# Homo sapiens IKBKAP – Elongator complex protein 1

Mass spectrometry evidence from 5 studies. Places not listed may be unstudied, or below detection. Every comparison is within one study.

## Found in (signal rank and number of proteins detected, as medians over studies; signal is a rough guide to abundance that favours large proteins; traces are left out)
- LM2 cells: rank 720 of 7400 (1 study)
- OKF6/TERT1 cells: rank 1300 of 4100 (1 study)
- brain microvascular endothelial cells: rank 2500 of 4400 (2 studies, 2300 to 2700)
- blood platelets: rank 2400 of 4100 (1 study)